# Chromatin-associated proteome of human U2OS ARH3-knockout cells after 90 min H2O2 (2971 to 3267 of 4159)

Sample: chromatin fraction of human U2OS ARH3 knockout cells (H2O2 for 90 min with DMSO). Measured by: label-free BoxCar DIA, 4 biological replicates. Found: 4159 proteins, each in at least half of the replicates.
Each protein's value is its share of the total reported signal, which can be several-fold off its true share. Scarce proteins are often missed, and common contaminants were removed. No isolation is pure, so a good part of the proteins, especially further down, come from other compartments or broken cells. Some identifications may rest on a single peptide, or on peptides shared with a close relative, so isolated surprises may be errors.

| rank | symbol | protein id | protein | abundance (ppm) |
| --- | --- | --- | --- | --- |
| 2971 | SUCLA2 | Q9P2R7 | Succinate--CoA ligase [ADP-forming] subunit beta, mitochondrial | 12 |
| 2972 | MPRIP | Q6WCQ1 | Myosin phosphatase Rho-interacting protein | 12 |
| 2973 | UPP1 | Q16831 | Uridine phosphorylase 1 | 12 |
| 2974 | HOXA13/HOXC13 | P31271 | Homeobox protein Hox-A13 | 12 |
| 2975 | MAIP1 | Q8WWC4 | m-AAA protease-interacting protein 1, mitochondrial | 12 |
| 2976 | MARS2 | Q96GW9 | Methionine--tRNA ligase, mitochondrial | 12 |
| 2977 | NLN | Q9BYT8 | Neurolysin, mitochondrial | 12 |
| 2978 | ESYT2 | A0FGR8 | Extended synaptotagmin-2 | 12 |
| 2979 | ZNF618 | Q5T7W0 | Zinc finger protein 618 | 12 |
| 2980 | AFF1 | P51825 | AF4/FMR2 family member 1 | 12 |
| 2981 | ZBTB14 | O43829 | Zinc finger and BTB domain-containing protein 14 | 12 |
| 2982 | COPS4 | Q9BT78 | COP9 signalosome complex subunit 4 | 12 |
| 2983 | COTL1 | Q14019 | Coactosin-like protein | 12 |
| 2984 | PIGU | Q9H490 | GPI-anchor transamidase component PIGU | 12 |
| 2985 | LSS | P48449 | Lanosterol synthase | 12 |
| 2986 | LGMN | Q99538 | Legumain | 12 |
| 2987 | ZMAT5 | Q9UDW3 | Zinc finger matrin-type protein 5 | 12 |
| 2988 | ZNF281 | Q9Y2X9 | Zinc finger protein 281 | 12 |
| 2989 | BANP | Q8N9N5 | Protein BANP | 12 |
| 2990 | B4GALT7 | Q9UBV7 | Beta-1,4-galactosyltransferase 7 | 12 |
| 2991 | MSANTD3 | Q96H12 | Myb/SANT-like DNA-binding domain-containing protein 3 | 12 |
| 2992 | AP3D1 | O14617 | AP-3 complex subunit delta-1 | 12 |
| 2993 | FAM120B | Q96EK7 | Constitutive coactivator of peroxisome proliferator-activated receptor gamma | 12 |
| 2994 | E2F2 | Q14209 | Transcription factor E2F2 | 12 |
| 2995 | MARK3 | P27448 | MAP/microtubule affinity-regulating kinase 3 | 12 |
| 2996 | PRIM2 | P49643 | DNA primase large subunit | 12 |
| 2997 | CLK2 | P49760 | Dual specificity protein kinase CLK2 | 12 |
| 2998 | PDCD6IP | Q8WUM4 | Programmed cell death 6-interacting protein | 12 |
| 2999 | KDM4D | Q6B0I6 | Lysine-specific demethylase 4D | 12 |
| 3000 | ARIH1 | Q9Y4X5 | E3 ubiquitin-protein ligase ARIH1 | 12 |
| 3001 | NIPSNAP3A | Q9UFN0 | Protein NipSnap homolog 3A | 12 |
| 3002 | NUCB1 | Q02818 | Nucleobindin-1 | 12 |
| 3003 | INPP5K | Q9BT40 | Inositol polyphosphate 5-phosphatase K | 12 |
| 3004 | ZNF768 | Q9H5H4 | Zinc finger protein 768 | 12 |
| 3005 | RAB27A | P51159 | Ras-related protein Rab-27A | 12 |
| 3006 | RSBN1L | Q6PCB5 | Lysine-specific demethylase RSBN1L | 12 |
| 3007 | ARID4B | Q4LE39 | AT-rich interactive domain-containing protein 4B | 12 |
| 3008 | LIG4 | P49917 | DNA ligase 4 | 12 |
| 3009 | ZCCHC3 | Q9NUD5 | Zinc finger CCHC domain-containing protein 3 | 12 |
| 3010 | AIFM2 | Q9BRQ8 | Ferroptosis suppressor protein 1 | 12 |
| 3011 | SLF1 | Q9BQI6 | SMC5-SMC6 complex localization factor protein 1 | 12 |
| 3012 | ZNF622 | Q969S3 | Cytoplasmic 60S subunit biogenesis factor ZNF622 | 12 |
| 3013 | PRR12 | Q9ULL5 | Proline-rich protein 12 | 12 |
| 3014 | WDHD1 | O75717 | WD repeat and HMG-box DNA-binding protein 1 | 12 |
| 3015 | PSMB6 | P28072 | Proteasome subunit beta type-6 | 12 |
| 3016 | MLLT6 | P55198 | Protein AF-17 | 12 |
| 3017 | KAT14 | Q9H8E8 | Cysteine-rich protein 2-binding protein | 12 |
| 3018 | COA7 | Q96BR5 | Cytochrome c oxidase assembly factor 7 | 12 |
| 3019 | UBE2L3 | P68036 | Ubiquitin-conjugating enzyme E2 L3 | 12 |
| 3020 | PDLIM2 | Q96JY6 | PDZ and LIM domain protein 2 | 12 |
| 3021 | VPS33A | Q96AX1 | Vacuolar protein sorting-associated protein 33A | 12 |
| 3022 | GPC6 | Q9Y625 | Glypican-6 | 11 |
| 3023 | NT5DC3 | Q86UY8 | 5'-nucleotidase domain-containing protein 3 | 11 |
| 3024 | MAT2A | P31153 | S-adenosylmethionine synthase isoform type-2 | 11 |
| 3025 | ZNF691 | Q5VV52 | Zinc finger protein 691 | 11 |
| 3026 | TIPRL | O75663 | TIP41-like protein | 11 |
| 3027 | LETM1 | O95202 | Mitochondrial proton/calcium exchanger protein | 11 |
| 3028 | PPP3CA | Q08209 | Protein phosphatase 3 catalytic subunit alpha | 11 |
| 3029 | OSBPL10 | Q9BXB5 | Oxysterol-binding protein-related protein 10 | 11 |
| 3030 | ZFTA | C9JLR9 | Zinc finger translocation-associated protein | 11 |
| 3031 | HSPA12A | O43301 | Heat shock 70 kDa protein 12A | 11 |
| 3032 | TXNRD2 | Q9NNW7 | Thioredoxin reductase 2, mitochondrial | 11 |
| 3033 | XPO5 | Q9HAV4 | Exportin-5 | 11 |
| 3034 | EMC2 | Q15006 | ER membrane protein complex subunit 2 | 11 |
| 3035 | MED7 | O43513 | Mediator of RNA polymerase II transcription subunit 7 | 11 |
| 3036 | TSPYL1 | Q9H0U9 | Testis-specific Y-encoded-like protein 1 | 11 |
| 3037 | TBC1D10A | Q9BXI6 | TBC1 domain family member 10A | 11 |
| 3038 | TRIM56 | Q9BRZ2 | E3 ubiquitin-protein ligase TRIM56 | 11 |
| 3039 | NEPRO | Q6NW34 | Nucleolus and neural progenitor protein | 11 |
| 3040 | TIGD2 | Q4W5G0 | Tigger transposable element-derived protein 2 | 11 |
| 3041 | OSTC | Q9NRP0 | Oligosaccharyltransferase complex subunit OSTC | 11 |
| 3042 | NCOA6 | Q14686 | Nuclear receptor coactivator 6 | 11 |
| 3043 | DAB2 | P98082 | Disabled homolog 2 | 11 |
| 3044 | VIPR2 | P41587 | Vasoactive intestinal polypeptide receptor 2 | 11 |
| 3045 | METTL14 | Q9HCE5 | N(6)-adenosine-methyltransferase non-catalytic subunit METTL14 | 11 |
| 3046 | AGRN | O00468 | Agrin | 11 |
| 3047 | EPN1 | Q9Y6I3 | Epsin-1 | 11 |
| 3048 | DCTN4 | Q9UJW0 | Dynactin subunit 4 | 11 |
| 3049 | EIF2S2 | P20042 | Eukaryotic translation initiation factor 2 subunit 2 | 11 |
| 3050 | ZBTB34 | Q8NCN2 | Zinc finger and BTB domain-containing protein 34 | 11 |
| 3051 | MLH1 | P40692 | DNA mismatch repair protein Mlh1 | 11 |
| 3052 | RPL36A | P83881 | Large ribosomal subunit protein eL42 | 11 |
| 3053 | PAFAH1B1 | P43034 | Platelet-activating factor acetylhydrolase IB subunit beta | 11 |
| 3054 | ESCO2 | Q56NI9 | N-acetyltransferase ESCO2 | 11 |
| 3055 | CD40 | P25942 | Tumor necrosis factor receptor superfamily member 5 | 11 |
| 3056 | NUP133 | Q8WUM0 | Nuclear pore complex protein Nup133 | 11 |
| 3057 | SPOP | O43791 | Speckle-type POZ protein | 11 |
| 3058 | DNAJB5 | O75953 | DnaJ homolog subfamily B member 5 | 11 |
| 3059 | CEP41 | Q9BYV8 | Centrosomal protein of 41 kDa | 11 |
| 3060 | RMI1 | Q9H9A7 | RecQ-mediated genome instability protein 1 | 11 |
| 3061 | GNA13 | Q14344 | Guanine nucleotide-binding protein subunit alpha-13 | 11 |
| 3062 | STK26/STK24 | Q9P289 | Serine/threonine-protein kinase 26 | 11 |
| 3063 | ZCCHC7 | Q8N3Z6 | Zinc finger CCHC domain-containing protein 7 | 11 |
| 3064 | RPRD2 | Q5VT52 | Regulation of nuclear pre-mRNA domain-containing protein 2 | 11 |
| 3065 | RPL37A | P61513 | Large ribosomal subunit protein eL43 | 11 |
| 3066 | UBE2K | P61086 | Ubiquitin-conjugating enzyme E2 K | 11 |
| 3067 | BCOR | Q6W2J9 | BCL-6 corepressor | 11 |
| 3068 | ZZZ3 | Q8IYH5 | ZZ-type zinc finger-containing protein 3 | 11 |
| 3069 | MAZ/VEZF1/PATZ1 | P56270 | Myc-associated zinc finger protein | 11 |
| 3070 | COL5A1 | P20908 | Collagen alpha-1(V) chain | 11 |
| 3071 | ZHX3 | Q9H4I2 | Zinc fingers and homeoboxes protein 3 | 11 |
| 3072 | ZNF518B | Q9C0D4 | Zinc finger protein 518B | 11 |
| 3073 | BCS1L | Q9Y276 | Mitochondrial chaperone BCS1 | 11 |
| 3074 | RCN2 | Q14257 | Reticulocalbin-2 | 11 |
| 3075 | CSPG4 | Q6UVK1 | Chondroitin sulfate proteoglycan 4 | 11 |
| 3076 | HACL1 | Q9UJ83 | 2-hydroxyacyl-CoA lyase 1 | 11 |
| 3077 | UBE2S | Q16763 | Ubiquitin-conjugating enzyme E2 S | 11 |
| 3078 | RRM2B | Q7LG56 | Ribonucleoside-diphosphate reductase subunit M2 B | 11 |
| 3079 | SNX3/SNX12 | O60493 | Sorting nexin-3 | 11 |
| 3080 | DDX28 | Q9NUL7 | Probable ATP-dependent RNA helicase DDX28 | 11 |
| 3081 | FNBP1 | Q96RU3 | Formin-binding protein 1 | 11 |
| 3082 | PKN2 | Q16513 | Serine/threonine-protein kinase N2 | 11 |
| 3083 | SNRNP35 | Q16560 | U11/U12 small nuclear ribonucleoprotein 35 kDa protein | 11 |
| 3084 | STX5 | Q13190 | Syntaxin-5 | 11 |
| 3085 | TAF1C | Q15572 | TATA box-binding protein-associated factor RNA polymerase I subunit C | 11 |
| 3086 | CGN | Q9P2M7 | Cingulin | 11 |
| 3087 | EZH1 | Q92800 | Histone-lysine N-methyltransferase EZH1 | 11 |
| 3088 | AKR1B1 | P15121 | Aldo-keto reductase family 1 member B1 | 11 |
| 3089 | NFKB1 | P19838 | Nuclear factor NF-kappa-B p105 subunit | 11 |
| 3090 | EPB41L1 | Q9H4G0 | Band 4.1-like protein 1 | 11 |
| 3091 | STK24 | Q9Y6E0 | Serine/threonine-protein kinase 24 | 11 |
| 3092 | SNX18 | Q96RF0 | Sorting nexin-18 | 11 |
| 3093 | DDX60L | Q5H9U9 | Probable ATP-dependent RNA helicase DDX60-like | 11 |
| 3094 | FAU | P62861 | Ubiquitin-like FUBI-ribosomal protein eS30 fusion protein | 11 |
| 3095 | GSN | P06396 | Gelsolin | 11 |
| 3096 | GABPA | Q06546 | GA-binding protein alpha chain | 11 |
| 3097 | CCDC25 | Q86WR0 | Coiled-coil domain-containing protein 25 | 11 |
| 3098 | GADD45GIP1 | Q8TAE8 | Large ribosomal subunit protein mL64 | 11 |
| 3099 | HCFC2 | Q9Y5Z7 | Host cell factor 2 | 11 |
| 3100 | IVD | P26440 | Isovaleryl-CoA dehydrogenase, mitochondrial | 10 |
| 3101 | ASNS | P08243 | Asparagine synthetase [glutamine-hydrolyzing] | 10 |
| 3102 | ZNF518A | Q6AHZ1 | Zinc finger protein 518A | 10 |
| 3103 | ATXN2L | Q8WWM7 | Ataxin-2-like protein | 10 |
| 3104 | BCAT2 | O15382 | Branched-chain-amino-acid aminotransferase, mitochondrial | 10 |
| 3105 | MYO1D | O94832 | Unconventional myosin-Id | 10 |
| 3106 | MED29 | Q9NX70 | Mediator of RNA polymerase II transcription subunit 29 | 10 |
| 3107 | SPC25 | Q9HBM1 | Kinetochore protein Spc25 | 10 |
| 3108 | DIABLO | Q9NR28 | Diablo IAP-binding mitochondrial protein | 10 |
| 3109 | BLMH | Q13867 | Bleomycin hydrolase | 10 |
| 3110 | POLD3 | Q15054 | DNA polymerase delta subunit 3 | 10 |
| 3111 | PPP4R3A | Q6IN85 | Serine/threonine-protein phosphatase 4 regulatory subunit 3A | 10 |
| 3112 | OSBPL11/OSBPL10 | Q9BXB4 | Oxysterol-binding protein-related protein 11 | 10 |
| 3113 | MAP7D1 | Q3KQU3 | MAP7 domain-containing protein 1 | 10 |
| 3114 | MAD2L1 | Q13257 | Mitotic spindle assembly checkpoint protein MAD2A | 10 |
| 3115 | PATL1 | Q86TB9 | Protein PAT1 homolog 1 | 10 |
| 3116 | BRD2 | P25440 | Bromodomain-containing protein 2 | 10 |
| 3117 | CDKN2AIPNL | Q96HQ2 | CDKN2AIP N-terminal-like protein | 10 |
| 3118 | DNPEP | Q9ULA0 | Aspartyl aminopeptidase | 10 |
| 3119 | RPS19BP1 | Q86WX3 | Active regulator of SIRT1 | 10 |
| 3120 | PPP4C | P60510 | Serine/threonine-protein phosphatase 4 catalytic subunit | 10 |
| 3121 | SAP30L | Q9HAJ7 | Histone deacetylase complex subunit SAP30L | 10 |
| 3122 | MYOF | Q9NZM1 | Myoferlin | 10 |
| 3123 | CNPY2 | Q9Y2B0 | Protein canopy homolog 2 | 10 |
| 3124 | EIF2A | Q9BY44 | Eukaryotic translation initiation factor 2A | 10 |
| 3125 | GOLGB1 | Q14789 | Golgin subfamily B member 1 | 10 |
| 3126 | OSBP | P22059 | Oxysterol-binding protein 1 | 10 |
| 3127 | LONP2 | Q86WA8 | Lon protease homolog 2, peroxisomal | 10 |
| 3128 | ZBTB17 | Q13105 | Zinc finger and BTB domain-containing protein 17 | 10 |
| 3129 | PDP1 | Q9P0J1 | [Pyruvate dehydrogenase [acetyl-transferring]]-phosphatase 1, mitochondrial | 10 |
| 3130 | PTPN2 | P17706 | Tyrosine-protein phosphatase non-receptor type 2 | 10 |
| 3131 | AARS2 | Q5JTZ9 | Alanine--tRNA ligase, mitochondrial | 10 |
| 3132 | BRCC3 | P46736 | Lys-63-specific deubiquitinase BRCC36 | 10 |
| 3133 | PALS1 | Q8N3R9 | Protein PALS1 | 10 |
| 3134 | IQGAP3 | Q86VI3 | Ras GTPase-activating-like protein IQGAP3 | 10 |
| 3135 | COPE | O14579 | Coatomer subunit epsilon | 10 |
| 3136 | ANAPC10 | Q9UM13 | Anaphase-promoting complex subunit 10 | 10 |
| 3137 | ORMDL2/ORMDL3/ORMDL1 | Q53FV1 | ORM1-like protein 2 | 10 |
| 3138 | WDR6 | Q9NNW5 | tRNA (34-2'-O)-methyltransferase regulator WDR6 | 10 |
| 3139 | SLC12A2 | P55011 | Solute carrier family 12 member 2 | 10 |
| 3140 | NUP153 | P49790 | Nuclear pore complex protein Nup153 | 10 |
| 3141 | ZBTB43 | O43298 | Zinc finger and BTB domain-containing protein 43 | 10 |
| 3142 | MICU2 | Q8IYU8 | Calcium uptake protein 2, mitochondrial | 10 |
| 3143 | LSM10 | Q969L4 | U7 snRNA-associated Sm-like protein LSm10 | 10 |
| 3144 | PHF21A | Q96BD5 | PHD finger protein 21A | 10 |
| 3145 | KCTD10 | Q9H3F6 | BTB/POZ domain-containing adapter for CUL3-mediated RhoA degradation protein 3 | 10 |
| 3146 | CWC25 | Q9NXE8 | Pre-mRNA-splicing factor CWC25 homolog | 10 |
| 3147 | TMX3 | Q96JJ7 | Protein disulfide-isomerase TMX3 | 10 |
| 3148 | EIF2B3 | Q9NR50 | Translation initiation factor eIF2B subunit gamma | 10 |
| 3149 | DCTN2 | Q13561 | Dynactin subunit 2 | 10 |
| 3150 | FXR2 | P51116 | RNA-binding protein FXR2 | 9.9 |
| 3151 | EMC3 | Q9P0I2 | ER membrane protein complex subunit 3 | 9.9 |
| 3152 | EPHB2 | P29323 | Ephrin type-B receptor 2 | 9.9 |
| 3153 | BOD1L1 | Q8NFC6 | Biorientation of chromosomes in cell division protein 1-like 1 | 9.9 |
| 3154 | KMT5B | Q4FZB7 | Histone-lysine N-methyltransferase KMT5B | 9.9 |
| 3155 | CAT | P04040 | Catalase | 9.9 |
| 3156 | CCDC137 | Q6PK04 | Coiled-coil domain-containing protein 137 | 9.9 |
| 3157 | HDHD5 | Q9BXW7 | Haloacid dehalogenase-like hydrolase domain-containing 5 | 9.8 |
| 3158 | KCTD1 | Q719H9 | BTB/POZ domain-containing protein KCTD1 | 9.8 |
| 3159 | OGFOD1 | Q8N543 | Prolyl 3-hydroxylase OGFOD1 | 9.8 |
| 3160 | ROMO1 | P60602 | Reactive oxygen species modulator 1 | 9.8 |
| 3161 | TOMM20 | Q15388 | Mitochondrial import receptor subunit TOM20 homolog | 9.8 |
| 3162 | NELFA | Q9H3P2 | Negative elongation factor A | 9.8 |
| 3163 | PHF23 | Q9BUL5 | PHD finger protein 23 | 9.7 |
| 3164 | LGALS3BP | Q08380 | Galectin-3-binding protein | 9.7 |
| 3165 | TLK1 | Q9UKI8 | Serine/threonine-protein kinase tousled-like 1 | 9.7 |
| 3166 | DERA | Q9Y315 | Deoxyribose-phosphate aldolase | 9.7 |
| 3167 | TANC1 | Q9C0D5 | Protein TANC1 | 9.7 |
| 3168 | AMPH | P49418 | Amphiphysin | 9.7 |
| 3169 | EXOC1 | Q9NV70 | Exocyst complex component 1 | 9.7 |
| 3170 | ANXA5 | P08758 | Annexin A5 | 9.7 |
| 3171 | RECQL4 | O94761 | ATP-dependent DNA helicase Q4 | 9.7 |
| 3172 | ZNF574 | Q6ZN55 | Zinc finger protein 574 | 9.7 |
| 3173 | INO80B | Q9C086 | INO80 complex subunit B | 9.6 |
| 3174 | TMX4 | Q9H1E5 | Thioredoxin-related transmembrane protein 4 | 9.6 |
| 3175 | TUBA4B | Q9H853 | Tubulin-like protein alpha-4B | 9.6 |
| 3176 | LIN28B | Q6ZN17 | Protein lin-28 homolog B | 9.6 |
| 3177 | TMEM11 | P17152 | Transmembrane protein 11, mitochondrial | 9.6 |
| 3178 | MLLT10 | P55197 | Protein AF-10 | 9.6 |
| 3179 | NUP43 | Q8NFH3 | Nucleoporin Nup43 | 9.6 |
| 3180 | L2HGDH | Q9H9P8 | L-2-hydroxyglutarate dehydrogenase, mitochondrial | 9.5 |
| 3181 | LAMB1 | P07942 | Laminin subunit beta-1 | 9.5 |
| 3182 | ABHD11 | Q8NFV4 | sn-1-specific diacylglycerol lipase ABHD11 | 9.5 |
| 3183 | MTDH | Q86UE4 | Protein LYRIC | 9.5 |
| 3184 | CPNE3 | O75131 | Copine-3 | 9.5 |
| 3185 | GPATCH1 | Q9BRR8 | G patch domain-containing protein 1 | 9.4 |
| 3186 | GABARAPL2 | P60520 | Gamma-aminobutyric acid receptor-associated protein-like 2 | 9.4 |
| 3187 | PPP2R5E | Q16537 | Serine/threonine-protein phosphatase 2A 56 kDa regulatory subunit epsilon isoform | 9.4 |
| 3188 | TMA16 | Q96EY4 | Translation machinery-associated protein 16 | 9.4 |
| 3189 | BDP1 | A6H8Y1 | Transcription factor TFIIIB component B'' homolog | 9.4 |
| 3190 | LSM11 | P83369 | U7 snRNA-associated Sm-like protein LSm11 | 9.4 |
| 3191 | MCU | Q8NE86 | Calcium uniporter protein, mitochondrial | 9.4 |
| 3192 | OIP5 | O43482 | Protein Mis18-beta | 9.4 |
| 3193 | HMOX2 | P30519 | Heme oxygenase 2 | 9.4 |
| 3194 | ANXA7 | P20073 | Annexin A7 | 9.4 |
| 3195 | RPS6KA1 | Q15418 | Ribosomal protein S6 kinase alpha-1 | 9.3 |
| 3196 | AURKC | Q9UQB9 | Aurora kinase C | 9.3 |
| 3197 | QPCTL | Q9NXS2 | Glutaminyl-peptide cyclotransferase-like protein | 9.3 |
| 3198 | NDUFA5 | Q16718 | NADH dehydrogenase [ubiquinone] 1 alpha subcomplex subunit 5 | 9.3 |
| 3199 | FBN2 | P35556 | Fibrillin-2 | 9.3 |
| 3200 | EHBP1 | Q8NDI1 | EH domain-binding protein 1 | 9.3 |
| 3201 | ZNF330 | Q9Y3S2 | Zinc finger protein 330 | 9.3 |
| 3202 | COPS6 | Q7L5N1 | COP9 signalosome complex subunit 6 | 9.2 |
| 3203 | STXBP2 | Q15833 | Syntaxin-binding protein 2 | 9.2 |
| 3204 | INPPL1 | O15357 | Phosphatidylinositol 3,4,5-trisphosphate 5-phosphatase 2 | 9.2 |
| 3205 | PIK3C3 | Q8NEB9 | Phosphatidylinositol 3-kinase catalytic subunit type 3 | 9.2 |
| 3206 | SMURF2 | Q9HAU4 | E3 ubiquitin-protein ligase SMURF2 | 9.2 |
| 3207 | TRIM24 | O15164 | Transcription intermediary factor 1-alpha | 9.2 |
| 3208 | OSBPL8 | Q9BZF1 | Oxysterol-binding protein-related protein 8 | 9.2 |
| 3209 | CWF19L2 | Q2TBE0 | CWF19-like protein 2 | 9.1 |
| 3210 | LYPLA2 | O95372 | Acyl-protein thioesterase 2 | 9.1 |
| 3211 | LRIF1 | Q5T3J3 | Ligand-dependent nuclear receptor-interacting factor 1 | 9.1 |
| 3212 | ZNF646 | O15015 | Zinc finger protein 646 | 9.1 |
| 3213 | SDK2 | Q58EX2 | Protein sidekick-2 | 9.1 |
| 3214 | BEST1 | E9PMB5 | Bestrophin-1 | 9.1 |
| 3215 | GNPNAT1 | Q96EK6 | Glucosamine 6-phosphate N-acetyltransferase | 9.1 |
| 3216 | MED22 | Q15528 | Mediator of RNA polymerase II transcription subunit 22 | 9 |
| 3217 | SS18L1 | O75177 | Calcium-responsive transactivator | 9 |
| 3218 | GSPT2 | Q8IYD1 | Eukaryotic peptide chain release factor GTP-binding subunit ERF3B | 9 |
| 3219 | FOXK2 | Q01167 | Forkhead box protein K2 | 9 |
| 3220 | EXOC6B | Q9Y2D4 | Exocyst complex component 6B | 9 |
| 3221 | BICD2 | Q8TD16 | Protein bicaudal D homolog 2 | 9 |
| 3222 | DUT | P33316 | Deoxyuridine 5'-triphosphate nucleotidohydrolase, mitochondrial | 9 |
| 3223 | IGBP1 | P78318 | Immunoglobulin-binding protein 1 | 9 |
| 3224 | KMT2D | O14686 | Histone-lysine N-methyltransferase 2D | 9 |
| 3225 | YARS1 | P54577 | Tyrosine--tRNA ligase, cytoplasmic | 9 |
| 3226 | SCAMP3 | O14828 | Secretory carrier-associated membrane protein 3 | 9 |
| 3227 | SLC30A1 | Q9Y6M5 | Proton-coupled zinc antiporter SLC30A1 | 9 |
| 3228 | VWA8 | A3KMH1 | von Willebrand factor A domain-containing protein 8 | 8.9 |
| 3229 | SLC27A1 | Q6PCB7 | Long-chain fatty acid transport protein 1 | 8.9 |
| 3230 | SCRN1 | Q12765 | Secernin-1 | 8.9 |
| 3231 | AAK1 | A0A096LP25 | AP2-associated protein kinase 1 | 8.9 |
| 3232 | CLASP1 | Q7Z460 | CLIP-associating protein 1 | 8.9 |
| 3233 | ARMC6 | Q6NXE6 | Armadillo repeat-containing protein 6 | 8.9 |
| 3234 | COX20 | Q5RI15 | Cytochrome c oxidase assembly protein COX20, mitochondrial | 8.9 |
| 3235 | PPP6C | O00743 | Serine/threonine-protein phosphatase 6 catalytic subunit | 8.9 |
| 3236 | GOLIM4 | O00461 | Golgi integral membrane protein 4 | 8.9 |
| 3237 | RNF113A | O15541 | E3 ubiquitin-protein ligase RNF113A | 8.9 |
| 3238 | VPS16 | Q9H269 | Vacuolar protein sorting-associated protein 16 homolog | 8.8 |
| 3239 | GINS1 | Q14691 | DNA replication complex GINS protein PSF1 | 8.8 |
| 3240 | TMEM126A | Q9H061 | Transmembrane protein 126A | 8.8 |
| 3241 | FANCL | Q9NW38 | E3 ubiquitin-protein ligase FANCL | 8.8 |
| 3242 | SSU72 | Q9NP77 | RNA polymerase II subunit A C-terminal domain phosphatase SSU72 | 8.8 |
| 3243 | SEC62 | Q99442 | Translocation protein SEC62 | 8.8 |
| 3244 | PFN2 | P35080 | Profilin-2 | 8.8 |
| 3245 | SLC29A1 | Q99808 | Equilibrative nucleoside transporter 1 | 8.8 |
| 3246 | EOGT | Q5NDL2 | EGF domain-specific O-linked N-acetylglucosamine transferase | 8.8 |
| 3247 | CHMP4B | Q9H444 | Charged multivesicular body protein 4b | 8.8 |
| 3248 | HGS | O14964 | Hepatocyte growth factor-regulated tyrosine kinase substrate | 8.7 |
| 3249 | LRRC8E | Q6NSJ5 | Volume-regulated anion channel subunit LRRC8E | 8.7 |
| 3250 | RPLP1 | P05386 | Large ribosomal subunit protein P1 | 8.7 |
| 3251 | NHERF2 | Q15599 | Na(+)/H(+) exchange regulatory cofactor NHE-RF2 | 8.7 |
| 3252 | VKORC1L1 | Q8N0U8 | Vitamin K epoxide reductase complex subunit 1-like protein 1 | 8.7 |
| 3253 | HAT1 | O14929 | Histone acetyltransferase type B catalytic subunit | 8.7 |
| 3254 | TRIM33 | Q9UPN9 | E3 ubiquitin-protein ligase TRIM33 | 8.7 |
| 3255 | SSBP4 | Q9BWG4 | Single-stranded DNA-binding protein 4 | 8.7 |
| 3256 | GIGYF2 | Q6Y7W6 | GRB10-interacting GYF protein 2 | 8.6 |
| 3257 | NDN | Q99608 | Necdin | 8.6 |
| 3258 | IDH1 | O75874 | Isocitrate dehydrogenase [NADP] cytoplasmic | 8.6 |
| 3259 | PAPOLA/PAPOLG | P51003 | Poly(A) polymerase alpha | 8.6 |
| 3260 | IRF3 | Q14653 | Interferon regulatory factor 3 | 8.6 |
| 3261 | ATF3 | P18847 | Cyclic AMP-dependent transcription factor ATF-3 | 8.6 |
| 3262 | TMED2 | Q15363 | Transmembrane emp24 domain-containing protein 2 | 8.6 |
| 3263 | SKP2 | Q13309 | S-phase kinase-associated protein 2 | 8.5 |
| 3264 | TOPORS | Q9NS56 | E3 ubiquitin-protein ligase Topors | 8.5 |
| 3265 | RNH1 | P13489 | Ribonuclease inhibitor | 8.5 |
| 3266 | TEF | Q10587 | Thyrotroph embryonic factor | 8.5 |
| 3267 | PI4K2A | Q9BTU6 | Phosphatidylinositol 4-kinase type 2-alpha | 8.5 |